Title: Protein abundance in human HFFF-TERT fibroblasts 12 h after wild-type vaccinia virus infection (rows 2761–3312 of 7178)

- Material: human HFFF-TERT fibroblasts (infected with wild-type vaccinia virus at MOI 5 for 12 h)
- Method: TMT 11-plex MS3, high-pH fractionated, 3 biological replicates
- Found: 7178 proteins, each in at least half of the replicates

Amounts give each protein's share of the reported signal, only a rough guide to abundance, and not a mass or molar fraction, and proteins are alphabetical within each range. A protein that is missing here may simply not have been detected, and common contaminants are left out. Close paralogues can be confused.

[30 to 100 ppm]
Acetoacetyl-CoA synthetase (AACS); Mth938 domain-containing protein (AAMDC); Iron-sulfur clusters transporter ABCB7, mitochondrial (ABCB7); ATP-binding cassette sub-family F member 3 (ABCF3); Acyl-CoA-binding domain-containing protein 5 (ACBD5); Long-chain-fatty-acid--CoA ligase 1 (ACSL1); Actin-related protein 10 (ACTR10); Actin-related protein 3B (ACTR3B); Aminoacylase-1 (ACY1); Disintegrin and metalloproteinase domain-containing protein 17 (ADAM17); A disintegrin and metalloproteinase with thrombospondin motifs 1 (ADAMTS1); Arf-GAP domain and FG repeat-containing protein 2 (AGFG2); 1-acyl-sn-glycerol-3-phosphate acyltransferase gamma (AGPAT3); Protein AHNAK2 (AHNAK2); RAC-beta serine/threonine-protein kinase (AKT2); Aldehyde dehydrogenase X, mitochondrial (ALDH1B1).
Aldehyde dehydrogenase family 3 member A2 (ALDH3A2); Methylmalonate-semialdehyde/malonate-semialdehyde dehydrogenase [acylating], mitochondrial (ALDH6A1); Ankyrin-1 (ANK1); Ankyrin repeat and MYND domain-containing protein 2 (ANKMY2); Ankyrin repeat domain-containing protein 11 (ANKRD11); Serine/threonine-protein phosphatase 6 regulatory ankyrin repeat subunit A (ANKRD28); Acidic leucine-rich nuclear phosphoprotein 32 family member E (ANP32E); Annexin A3 (ANXA3); AP-2 complex subunit sigma (AP2S1); AP-3 complex subunit sigma-1 (AP3S1); AP-4 complex subunit epsilon-1 (AP4E1); Apoptotic protease-activating factor 1 (APAF1); Methylthioribulose-1-phosphate dehydratase (APIP); MICOS complex subunit MIC27 (APOOL); Arfaptin-2 (ARFIP2); Rho GTPase-activating protein 10 (ARHGAP10).
Rho GTPase-activating protein 12 (ARHGAP12); Rho GTPase-activating protein 24 (ARHGAP24); E3 ubiquitin-protein ligase ARIH2 (ARIH2); ADP-ribosylation factor-like protein 3 (ARL3); Armadillo repeat-containing X-linked protein 2 (ARMCX2); Actin-related protein 2/3 complex subunit 5-like protein (ARPC5L); Acid ceramidase (ASAH1); Activating signal cointegrator 1 complex subunit 1 (ASCC1); Outer mitochondrial transmembrane helix translocase (ATAD1); Autophagy protein 5 (ATG5); Atlastin-1 (ATL1); V-type proton ATPase subunit d 1 (ATP6V0D1); Beta-2-microglobulin (B2M); BAR/IMD domain-containing adapter protein 2 (BAIAP2); Breast cancer anti-estrogen resistance protein 3 (BCAR3); BRCA2 and CDKN1A-interacting protein (BCCIP).
Bcl-2-like protein 13 (BCL2L13); Breakpoint cluster region protein (BCR); Protein bicaudal C homolog 1 (BICC1); Biliverdin reductase A (BLVRA); BCL2/adenovirus E1B 19 kDa protein-interacting protein 2 (BNIP2); Bromodomain-containing protein 8 (BRD8); Bromodomain-containing protein 9 (BRD9); Protein Njmu-R1 (C17orf75); Complement C3 (C3); Splicing factor C9orf78 (C9orf78); Splicing factor Cactin (CACTIN); Calcium/calmodulin-dependent protein kinase type II subunit gamma (CAMK2G); F-actin-uncapping protein LRRC16A (CARMIL1); Peripheral plasma membrane protein CASK (CASK); Caspase-7 (CASP7); Core-binding factor subunit beta (CBFB).
Coiled-coil and C2 domain-containing protein 1B (CC2D1B); Coiled-coil domain-containing protein 186 (CCDC186); Coiled-coil domain-containing protein 25 (CCDC25); Coiled-coil domain-containing protein 86 (CCDC86); Endosialin (CD248); CD2 antigen cytoplasmic tail-binding protein 2 (CD2BP2); CD59 glycoprotein (CD59); CD99 antigen (CD99); Pre-mRNA-processing factor 17 (CDC40); Cdc42 effector protein 1 (CDC42EP1); Cdc42 effector protein 3 (CDC42EP3); Cdc42 effector protein 4 (CDC42EP4); Cadherin-11 (CDH11); Cyclin-dependent kinase 1 (CDK1); Cyclin-dependent kinase 12 (CDK12); CDK5 regulatory subunit-associated protein 3 (CDK5RAP3).
Threonylcarbamoyladenosine tRNA methylthiotransferase (CDKAL1); Chromodomain Y-like protein (CDYL); Cell migration-inducing and hyaluronan-binding protein (CEMIP); Centromere protein V (CENPV); Ceramide synthase 2 (CERS2); Chromatin assembly factor 1 subunit A (CHAF1A); Mitochondrial intermembrane space import and assembly protein 40 (CHCHD4); Cytoskeleton-associated protein 2 (CKAP2); H(+)/Cl(-) exchange transporter 7 (CLCN7); Mitochondrial disaggregase (CLPB); Putative lipid scramblase CLPTM1 (CLPTM1); Protein canopy homolog 3 (CNPY3); CB1 cannabinoid receptor-interacting protein 1 (CNRIP1); Contactin-associated protein 1 (CNTNAP1); Conserved oligomeric Golgi complex subunit 2 (COG2); Conserved oligomeric Golgi complex subunit 5 (COG5).
Coilin (COIL); Collagen alpha-1(XIV) chain (COL14A1); Collagen alpha-1(XVI) chain (COL16A1); Collagen alpha-1(II) chain (COL2A1); COP9 signalosome complex subunit 8 (COPS8); Cytochrome c oxidase subunit 5A, mitochondrial (COX5A); Cytochrome c oxidase subunit 6C (COX6C); Cleavage and polyadenylation specificity factor subunit 2 (CPSF2); Inactive carboxypeptidase-like protein X2 (CPXM2); Carnitine O-acetyltransferase (CRAT); CREB-binding protein (CREBBP); Protein disulfide isomerase CRELD1 (CRELD1); Cysteine-rich motor neuron 1 protein (CRIM1); Cysteine-rich protein 1 (CRIP1); Alpha-crystallin B chain (CRYAB); Casein kinase II subunit beta (CSNK2B).
C-terminal-binding protein 1 (CTBP1); CTP synthase 2 (CTPS2); Spliceosome-associated protein CWC27 homolog (CWC27); CWF19-like protein 1 (CWF19L1); DAZ-associated protein 1 (DAZAP1); Lariat debranching enzyme (DBR1); DDB1- and CUL4-associated factor 6 (DCAF6); Deoxycytidine kinase (DCK); Deoxycytidylate deaminase (DCTD); Dynactin subunit 5 (DCTN5); Discoidin domain-containing receptor 2 (DDR2); ATP-dependent RNA helicase DDX3Y (DDX3Y); DENN domain-containing protein 3 (DENND3); Desmin (DES); Dehydrogenase/reductase SDR family member 4 (DHRS4); DnaJ homolog subfamily B member 12 (DNAJB12).
DnaJ homolog subfamily C member 2 (DNAJC2); Auxilin (DNAJC6); Protein DPCD (DPCD); Dipeptidyl peptidase 8 (DPP8); Dr1-associated corepressor (DRAP1); E3 ubiquitin-protein ligase DTX3L (DTX3L); Dysferlin (DYSF); Ethylmalonyl-CoA decarboxylase (ECHDC1); Eukaryotic elongation factor 2 kinase (EEF2K); Selenocysteine-specific elongation factor (EEFSEC); Peroxisomal bifunctional enzyme (EHHADH); Histone-lysine N-methyltransferase EHMT1 (EHMT1); Interferon-induced, double-stranded RNA-activated protein kinase (EIF2AK2); Translation initiation factor eIF2B subunit beta (EIF2B2); Translation initiation factor eIF2B subunit delta (EIF2B4); Translation initiation factor eIF2B subunit epsilon (EIF2B5).
Eukaryotic translation initiation factor 3 subunit K (EIF3K); ER membrane protein complex subunit 8 (EMC8); BRCA2-interacting transcriptional repressor EMSY (EMSY); Endonuclease domain-containing 1 protein (ENDOD1); E1A-binding protein p400 (EP400); Epsin-2 (EPN2); Endoplasmic reticulum-Golgi intermediate compartment protein 1 (ERGIC1); ERI1 exoribonuclease 3 (ERI3); Erlin-2 (ERLIN2); Exocyst complex component 3 (EXOC3); Exosome complex component RRP46 (EXOSC5); Fatty acid-binding protein, heart (FABP3); FAS-associated factor 2 (FAF2); Constitutive coactivator of PPAR-gamma-like protein 2 (FAM120C); Protein FAM136A (FAM136A); Protein FAM3C (FAM3C).
Protein FAM91A1 (FAM91A1); Ubiquitin-like FUBI-ribosomal protein eS30 fusion protein (FAU); F-box only protein 30 (FBXO30); F-BAR and double SH3 domains protein 1 (FCHSD1); Ferrochelatase, mitochondrial (FECH); Formin-like protein 3 (FMNL3); Focadhesin (FOCAD); Alpha-(1,6)-fucosyltransferase (FUT8); Glutamine amidotransferase-like class 1 domain-containing protein 3, mitochondrial (GATD3); GRIP and coiled-coil domain-containing protein 1 (GCC1); Glycine cleavage system H protein, mitochondrial (GCSH); Ganglioside-induced differentiation-associated protein 2 (GDAP2); ARF GTPase-activating protein GIT1 (GIT1); Gap junction alpha-1 protein (GJA1); Glycerol kinase (GK); Beta-galactosidase (GLB1).
Glomulin (GLMN); Glycolipid transfer protein (GLTP); Glutamine synthetase (GLUL); Glia maturation factor beta (GMFB); Guanine nucleotide-binding protein G(o) subunit alpha (GNAO1); Guanine nucleotide-binding protein G(I)/G(S)/G(O) subunit gamma-12 (GNG12); Golgi phosphoprotein 3-like (GOLPH3L); Golgi SNAP receptor complex member 2 (GOSR2); Glutathione peroxidase 7 (GPX7); Progranulin (GRN); Gasdermin-D (GSDMD); Gasdermin-E (GSDME); Transcription initiation factor IIB (GTF2B); General transcription factor IIE subunit 1 (GTF2E1); Glycogenin-1 (GYG1); Glycogen [starch] synthase, muscle (GYS1).
Histone H1.4 (H1-4); Holocytochrome c-type synthase (HCCS); HEAT repeat-containing protein 5A (HEATR5A); Heme-binding protein 2 (HEBP2); Probable E3 ubiquitin-protein ligase HERC1 (HERC1); E3 ubiquitin-protein ligase HERC2 (HERC2); 3-hydroxyisobutyrate dehydrogenase, mitochondrial (HIBADH); Adenosine 5'-monophosphoramidase HINT1 (HINT1); Hyaluronan mediated motility receptor (HMMR); Histamine N-methyltransferase (HNMT); GTPase HRas (HRAS); Heat shock 70 kDa protein 13 (HSPA13); Heat shock 70 kDa protein 14 (HSPA14); Protein HTATIP2 (HTATIP2); Isoamyl acetate-hydrolyzing esterase 1 homolog (IAH1); Interferon-induced 35 kDa protein (IFI35).
Intraflagellar transport protein 27 homolog (IFT27); Insulin-like growth factor 1 receptor (IGF1R); Integrator complex subunit 13 (INTS13); Integrator complex subunit 4 (INTS4); Integrator complex subunit 6 (INTS6); Protein ITPRID2 (ITPRID2); Inositol 1,4,5-trisphosphate receptor-interacting protein (ITPRIP); Tyrosine-protein kinase JAK1 (JAK1); Katanin p60 ATPase-containing subunit A-like 1 (KATNAL1); 3-ketodihydrosphingosine reductase (KDSR); Kinesin-like protein KIF11 (KIF11); Kinesin-like protein KIF1C (KIF1C); Kinesin-like protein KIF2A (KIF2A); DNA/RNA-binding protein KIN17 (KIN); Kinesin light chain 4 (KLC4); Importin subunit alpha-3 (KPNA4).
Kynurenine--oxoglutarate transaminase 3 (KYAT3); Ragulator complex protein LAMTOR1 (LAMTOR1); Leucine--tRNA ligase, mitochondrial (LARS2); Layilin (LAYN); DNA ligase 4 (LIG4); Volume-regulated anion channel subunit LRRC8A (LRRC8A); U6 snRNA-associated Sm-like protein LSm2 (LSM2); Putative RNA-binding protein Luc7-like 1 (LUC7L); Tyrosine-protein kinase Lyn (LYN); Acyl-protein thioesterase 2 (LYPLA2); Protein LZIC (LZIC); Protein mago nashi homolog 2 (MAGOHB); Lysosomal alpha-mannosidase (MAN2B1); Microtubule-associated protein RP/EB family member 2 (MAPRE2); MARCKS-related protein (MARCKSL1); MAP/microtubule affinity-regulating kinase 3 (MARK3).
Mitochondrial antiviral-signaling protein (MAVS); Nucleotidyltransferase MB21D2 (MB21D2); MTOR-associated protein MEAK7 (MEAK7); 7SK snRNA methylphosphate capping enzyme (MEPCE); N(6)-adenosine-methyltransferase non-catalytic subunit METTL14 (METTL14); Lactadherin (MFGE8); Mitofusin-1 (MFN1); Alpha-1,3-mannosyl-glycoprotein 2-beta-N-acetylglucosaminyltransferase (MGAT1); Methylated-DNA--protein-cysteine methyltransferase (MGMT); Uroporphyrinogen-III synthase (Mgu); Melanoma inhibitory activity protein 2 (MIA2); E3 ubiquitin-protein ligase Midline-1 (MID1); Mitotic deacetylase-associated SANT domain protein (MIDEAS); GATOR2 complex protein MIOS (MIOS); Protein MIX23 (MIX23); Matrix metalloproteinase-14 (MMP14).
Methylmalonyl-CoA mutase, mitochondrial (MMUT); MOB-like protein phocein (MOB4); DBH-like monooxygenase protein 1 (MOXD1); Multiple PDZ domain protein (MPDZ); Large ribosomal subunit protein uL3m (MRPL3); Large ribosomal subunit protein mL37 (MRPL37); Large ribosomal subunit protein mL46 (MRPL46); Small ribosomal subunit protein uS11m (MRPS11); Small ribosomal subunit protein uS15m (MRPS15); Small ribosomal subunit protein bS16m (MRPS16); Small ribosomal subunit protein mS27 (MRPS27); Metaxin-2 (MTX2); Multivesicular body subunit 12A (MVB12A); Diphosphomevalonate decarboxylase (MVD); Matrix-remodeling-associated protein 7 (MXRA7); c-Myc-binding protein (MYCBP).
MYG1 exonuclease (MYG1); Unconventional myosin-IXa (MYO9A); Alpha-N-acetylgalactosaminidase (NAGA); Nibrin (NBN); Nuclear cap-binding protein subunit 2 (NCBP2); Neutral cholesterol ester hydrolase 1 (NCEH1); Nuclear receptor coactivator 3 (NCOA3); NADH dehydrogenase [ubiquinone] 1 alpha subcomplex subunit 10, mitochondrial (NDUFA10); NADH dehydrogenase [ubiquinone] 1 alpha subcomplex subunit 12 (NDUFA12); Cytochrome c oxidase subunit NDUFA4 (NDUFA4); NADH dehydrogenase [ubiquinone] 1 beta subcomplex subunit 10 (NDUFB10); NADH dehydrogenase [ubiquinone] 1 beta subcomplex subunit 11, mitochondrial (NDUFB11); NADH dehydrogenase [ubiquinone] 1 beta subcomplex subunit 6 (NDUFB6); NADH dehydrogenase [ubiquinone] 1 beta subcomplex subunit 9 (NDUFB9); NADH dehydrogenase [ubiquinone] iron-sulfur protein 2, mitochondrial (NDUFS2); NADH dehydrogenase [ubiquinone] iron-sulfur protein 3, mitochondrial (NDUFS3).
Nectin-3 (NECTIN3); E3 ubiquitin-protein ligase NEDD4 (NEDD4); Negative elongation factor A (NELFA); Nidogen-2 (NID2); Protein NipSnap homolog 3A (NIPSNAP3A); NK-tumor recognition protein (NKTR); 60S ribosomal export protein NMD3 (NMD3); N-myc-interactor (NMI); Nucleolar protein 11 (NOL11); Polynucleotide 5'-hydroxyl-kinase NOL9 (NOL9); Nucleolar MIF4G domain-containing protein 1 (NOM1); Nucleolar protein 16 (NOP16); Ribosome biogenesis protein NOP53 (NOP53); Nitric oxide synthase-interacting protein (NOSIP); Neuropilin-2 (NRP2); Cytosolic purine 5'-nucleotidase (NT5C2).
Cancer-related nucleoside-triphosphatase (NTPCR); Nucleoporin NUP35 (NUP35); Nucleoporin p58/p45 (NUP58); Outer dense fiber protein 2 (ODF2); Inactive chemokine-binding protein (OPG001) from Vaccinia virus; Protein OPG036 (OPG036) from Vaccinia virus; Protein OPG049 (OPG049) from Vaccinia virus; Protein OPG069 (OPG069) from Vaccinia virus; Probable FAD-linked sulfhydryl oxidase OPG072 (OPG072) from Vaccinia virus; DNA-directed RNA polymerase 18 kDa subunit (OPG119) from Vaccinia virus; DNA-directed RNA polymerase 19 kDa subunit (OPG131) from Vaccinia virus; Virion membrane protein OPG139 (OPG139) from Vaccinia virus; Envelope protein OPG155 (OPG155) from Vaccinia virus; Protein OPG185 (OPG185) from Vaccinia virus; Protein OPG192 (OPG192) from Vaccinia virus; Protein OPG030 (OPG30) from Vaccinia virus.
Oxysterol-binding protein-related protein 1 (OSBPL1A); Oxysterol-binding protein-related protein 5 (OSBPL5); Osteoclast-stimulating factor 1 (OSTF1); Ubiquitin thioesterase OTUB1 (OTUB1); Oxidation resistance protein 1 (OXR1); Prolyl 3-hydroxylase 2 (P3H2); Protein kinase C and casein kinase substrate in neurons protein 3 (PACSIN3); Serine/threonine-protein kinase PAK 4 (PAK4); Protein PALS1 (PALS1); Poly(A) polymerase alpha (PAPOLA); Protein PAT1 homolog 1 (PATL1); Protein PAXX (PAXX); Pre-mRNA cleavage complex 2 protein Pcf11 (PCF11); PCI domain-containing protein 2 (PCID2); Pericentrin (PCNT); Procollagen C-endopeptidase enhancer 1 (PCOLCE).
Ethanolamine-phosphate cytidylyltransferase (PCYT2); Programmed cell death protein 4 (PDCD4); Phosducin-like protein 3 (PDCL3); Dual specificity calcium/calmodulin-dependent 3',5'-cyclic nucleotide phosphodiesterase 1C (PDE1C); Myomegalin (PDE4DIP); Pyruvate dehydrogenase protein X component, mitochondrial (PDHX); Pyruvate dehydrogenase phosphatase regulatory subunit, mitochondrial (PDPR); E3 ubiquitin-protein ligase PDZRN3 (PDZRN3); Proline-, glutamic acid- and leucine-rich protein 1 (PELP1); Peroxisomal biogenesis factor 19 (PEX19); Serine/threonine-protein phosphatase PGAM5, mitochondrial (PGAM5); Phosphatase and actin regulator 2 (PHACTR2); PHD finger protein 14 (PHF14); Phosphatidylinositol 4-phosphate 3-kinase C2 domain-containing subunit alpha (PIK3C2A); Phosphatidylinositol 3-kinase catalytic subunit type 3 (PIK3C3); Phosphatidylinositol 5-phosphate 4-kinase type-2 gamma (PIP4K2C).
Serine/threonine-protein kinase N2 (PKN2); 1-phosphatidylinositol 4,5-bisphosphate phosphodiesterase beta-4 (PLCB4); Pleckstrin homology domain-containing family A member 5 (PLEKHA5); Perilipin-2 (PLIN2); Pyridoxal phosphate homeostasis protein (PLPBP); Mitochondrial-processing peptidase subunit beta (PMPCB); DNA-directed RNA polymerase I subunit RPA49 (POLR1E); DNA-directed RNA polymerase I subunit RPA34 (POLR1G); DNA-directed RNA polymerases I, II, and III subunit RPABC3 (POLR2H); DNA-directed RNA polymerase III subunit RPC2 (POLR3B); Serum paraoxonase/arylesterase 2 (PON2); Suppressor of SWI4 1 homolog (PPAN); Peptidyl-prolyl cis-trans isomerase-like 1 (PPIL1); Peptidyl-prolyl cis-trans isomerase-like 3 (PPIL3); Protein phosphatase 1B (PPM1B); Protein phosphatase 1F (PPM1F).
Nuclear inhibitor of protein phosphatase 1 (PPP1R8); Serine/threonine-protein phosphatase 2A catalytic subunit beta isoform (PPP2CB); Serine/threonine-protein phosphatase 2B catalytic subunit beta isoform (PPP3CB); Calcineurin subunit B type 1 (PPP3R1); Serine/threonine-protein phosphatase 4 regulatory subunit 1 (PPP4R1); Serine/threonine-protein phosphatase 4 regulatory subunit 3A (PPP4R3A); cAMP-dependent protein kinase type II-beta regulatory subunit (PRKAR2B); Serine/threonine-protein kinase D1 (PRKD1); Pre-mRNA-splicing factor 38A (PRPF38A); Pre-mRNA-splicing factor 38B (PRPF38B); Ribose-phosphate pyrophosphokinase 1 (PRPS1); Proline-rich protein 12 (PRR12); 26S proteasome non-ATPase regulatory subunit 10 (PSMD10); Receptor-type tyrosine-protein phosphatase kappa (PTPRK); Peptidyl-tRNA hydrolase 2, mitochondrial (PTRH2); Transcriptional regulator protein Pur-beta (PURB).
Periodic tryptophan protein 1 homolog (PWP1); Periodic tryptophan protein 2 homolog (PWP2); PX domain-containing protein kinase-like protein (PXK); Partner of Y14 and mago (PYM1); Ras-related protein Rab-22A (RAB22A); Ras-related protein Rab-2A (RAB2A); Ras-related protein Rab-35 (RAB35); Ras-related protein Rab-3A (RAB3A); Ras-related protein Rab-3B (RAB3B); Ras-related protein Rab-4A (RAB4A); Ras-related protein Rab-4B (RAB4B); Ras-related protein Rab-5A (RAB5A); Ras-related protein Rab-5B (RAB5B); Ras-related protein Rab-9A (RAB9A); Rab5 GDP/GTP exchange factor (RABGEF1); Rab-like protein 6 (RABL6).
Ras-related C3 botulinum toxin substrate 1 (RAC1); Retinoic acid-induced protein 1 (RAI1); Ras-specific guanine nucleotide-releasing factor RalGPS2 (RALGPS2); Ras-related protein Rap-2b (RAP2B); Rap guanine nucleotide exchange factor 6 (RAPGEF6); Ras GTPase-activating protein 3 (RASA3); Histone-binding protein RBBP4 (RBBP4); Probable RNA-binding protein 19 (RBM19); Pre-mRNA-splicing factor RBM22 (RBM22); RNA-binding motif, single-stranded-interacting protein 3 (RBMS3); Recombining binding protein suppressor of hairless (RBPJ); Rabenosyn-5 (RBSN); RAD50-interacting protein 1 (RINT1); E3 ubiquitin-protein ligase RNF113A (RNF113A); E3 ubiquitin-protein ligase RNF25 (RNF25); Protein XRP2 (RP2).
Large ribosomal subunit protein P1 (RPLP1); Small ribosomal subunit protein uS14 (RPS29); Ras-related protein R-Ras (RRAS); Ribosomal RNA-processing protein 7 homolog A (RRP7A); RUN and FYVE domain-containing protein 2 (RUFY2); Histone deacetylase complex subunit SAP18 (SAP18); SAP30-binding protein (SAP30BP); Small COPII coat GTPase SAR1B (SAR1B); Splicing factor, arginine/serine-rich 19 (SCAF1); Scavenger receptor class F member 2 (SCARF2); Saccharopine dehydrogenase-like oxidoreductase (SCCPDH); Signal peptide, CUB and EGF-like domain-containing protein 3 (SCUBE3); Protein SDA1 homolog (SDAD1); Stromal cell-derived factor 2 (SDF2); Stromal cell-derived factor 2-like protein 1 (SDF2L1); 45 kDa calcium-binding protein (SDF4).
SEC14-like protein 2 (SEC14L2); Protein transport protein Sec24A (SEC24A); Translocation protein SEC62 (SEC62); Selenoprotein M (SELENOM); Histone-lysine N-methyltransferase SETD1A (SETD1A); Probable helicase senataxin (SETX); Splicing factor 3B subunit 5 (SF3B5); Splicing factor, suppressor of white-apricot homolog (SFSWAP); SHC SH2 domain-binding protein 1 (SHCBP1); Protein Shroom2 (SHROOM2); Signal-induced proliferation-associated 1-like protein 3 (SIPA1L3); NAD-dependent protein deacetylase sirtuin-2 (SIRT2); Solute carrier family 12 member 4 (SLC12A4); Neutral amino acid transporter B(0) (SLC1A5); Mitochondrial dicarboxylate carrier (SLC25A10); Electrogenic aspartate/glutamate antiporter SLC25A13, mitochondrial (SLC25A13).
Mitochondrial carnitine/acylcarnitine carrier protein (SLC25A20); ADP/ATP translocase 4 (SLC25A31); Acetyl-coenzyme A transporter 1 (SLC33A1); Solute carrier family 38 member 10 (SLC38A10); Anion exchange protein 2 (SLC4A2); Sodium bicarbonate cotransporter 3 (SLC4A7); Mothers against decapentaplegic homolog 3 (SMAD3); SWI/SNF-related matrix-associated actin-dependent regulator of chromatin subfamily B member 1 (SMARCB1); Telomerase-binding protein EST1A (SMG6); Survival motor neuron protein (SMN1); Survival of motor neuron-related-splicing factor 30 (SMNDC1); N-lysine methyltransferase SMYD2 (SMYD2); Synaptosomal-associated protein 29 (SNAP29); U4/U6.U5 small nuclear ribonucleoprotein 27 kDa protein (SNRNP27); U1 small nuclear ribonucleoprotein C (SNRPC); Sorting nexin-29 (SNX29).
Sorting nexin-7 (SNX7); Superoxide dismutase [Mn], mitochondrial (SOD2); Vinexin (SORBS3); Sperm-associated antigen 5 (SPAG5); SPARC (SPARC); Spastin (SPAST); Signal peptidase complex subunit 3 (SPCS3); Protein Spindly (SPDL1); Spectrin beta chain, non-erythrocytic 2 (SPTBN2); Serine palmitoyltransferase 1 (SPTLC1); Helicase SRCAP (SRCAP); Serum response factor-binding protein 1 (SRFBP1); Signal recognition particle 19 kDa protein (SRP19); Signal recognition particle 9 kDa protein (SRP9); Protein phosphatase Slingshot homolog 1 (SSH1); Translocon-associated protein subunit delta (SSR4).
Signal transducer and activator of transcription 2 (STAT2); Serine/threonine-protein kinase 3 (STK3); Serine/threonine-protein kinase 38-like (STK38L); Syntaxin-5 (STX5); SURP and G-patch domain-containing protein 1 (SUGP1); Polycomb protein SUZ12 (SUZ12); Synergin gamma (SYNRG); TGF-beta-activated kinase 1 and MAP3K7-binding protein 1 (TAB1); F-box-like/WD repeat-containing protein TBL1XR1 (TBL1XR1); FAST kinase domain-containing protein 4 (TBRG4); Tudor domain-containing protein 3 (TDRD3); Telomeric repeat-binding factor 2-interacting protein 1 (TERF2IP); Testis-expressed protein 10 (TEX10); Tissue factor pathway inhibitor 2 (TFPI2); Thrombospondin-2 (THBS2); THO complex subunit 6 (THOC6).
tRNA (guanine(6)-N(2))-methyltransferase THUMP3 (THUMPD3); TIR domain-containing adapter molecule 2 (TICAM2); Triokinase/FMN cyclase (TKFC); Toll-like receptor 9 (TLR9); Transmembrane 9 superfamily member 4 (TM9SF4); Transmembrane and coiled-coil domain-containing protein 3 (TMCO3); Tropomodulin-1 (TMOD1); Tropomodulin-2 (TMOD2); TOM1-like protein 2 (TOM1L2); Quinone oxidoreductase PIG3 (TP53I3); Trafficking protein particle complex subunit 6B (TRAPPC6B); E3 ubiquitin-protein ligase TRIM21 (TRIM21); E3 ubiquitin-protein ligase TRIM32 (TRIM32); tRNA (guanine(37)-N(1))-methyltransferase (TRMT5); CCA tRNA nucleotidyltransferase 1, mitochondrial (TRNT1); Pseudouridylate synthase TRUB1 (TRUB1).
Tuberin (TSC2); Tetratricopeptide repeat protein 27 (TTC27); Transcription termination factor 2 (TTF2); Gamma-tubulin complex component 3 (TUBGCP3); Gamma-taxilin (TXLNG); Thioredoxin domain-containing protein 17 (TXNDC17); Thioredoxin-interacting protein (TXNIP); Ubiquitin-conjugating enzyme E2 G1 (UBE2G1); Ubiquitin-protein ligase E3A (UBE3A); Ubiquitin-protein ligase E3C (UBE3C); Ubiquilin-4 (UBQLN4); E3 ubiquitin-protein ligase UBR1 (UBR1); Ubiquitin-fold modifier-conjugating enzyme 1 (UFC1); Cytochrome b-c1 complex subunit Rieske, mitochondrial (UQCRFS1); Ubiquitin carboxyl-terminal hydrolase 13 (USP13); Protein K3 (VACWR034) from Vaccinia virus.
Protein B17 (VACWR198) from Vaccinia virus; Guanine nucleotide exchange factor VAV2 (VAV2); Versican core protein (VCAN); Protein virilizer homolog (VIRMA); Vacuolar protein sorting-associated protein 26B (VPS26B); Vacuolar protein-sorting-associated protein 36 (VPS36); Vacuolar protein sorting-associated protein 8 homolog (VPS8); Vesicle transport through interaction with t-SNAREs homolog 1B (VTI1B); Actin nucleation-promoting factor WASL (WASL); WD repeat and FYVE domain-containing protein 1 (WDFY1); WD repeat-containing protein 48 (WDR48); WD repeat-containing protein 75 (WDR75); WD repeat-containing protein 91 (WDR91); ATPase WRNIP1 (WRNIP1); Pre-mRNA-splicing regulator WTAP (WTAP); Protein WWC2 (WWC2).
YTH domain-containing family protein 2 (YTHDF2); Transcriptional repressor protein YY1 (YY1); Zinc finger CCHC domain-containing protein 24 (ZCCHC24); Zinc finger E-box-binding homeobox 1 (ZEB1); Zinc finger MIZ domain-containing protein 1 (ZMIZ1); Zinc finger protein 346 (ZNF346); Zinc finger protein 512 (ZNF512); Protein zwilch homolog (ZWILCH).